**Ixodes ricinus A0A131YB80 – putative ml domain-containing protein, partial**

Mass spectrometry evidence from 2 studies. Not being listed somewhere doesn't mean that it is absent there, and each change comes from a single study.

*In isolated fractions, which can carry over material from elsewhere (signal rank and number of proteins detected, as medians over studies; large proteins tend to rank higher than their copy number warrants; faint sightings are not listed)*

  hemolymph plasma, blood plasma | no. 83 of 310 (1 study)

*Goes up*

  3 days of feeding vs unfed, in midgut of adult female Ixodes ricinus ticks: quantified only in 3 days fed (n=3)
  5 days of feeding vs unfed, in midgut of adult female Ixodes ricinus ticks: quantified only in 5 days fed (n=3)
  4 days after detachment vs unfed, in midgut of adult female Ixodes ricinus ticks: quantified only in 4 days after detach (n=3)
  6 days after detachment vs unfed, in midgut of adult female Ixodes ricinus ticks: quantified only in 6 days after detach (n=3)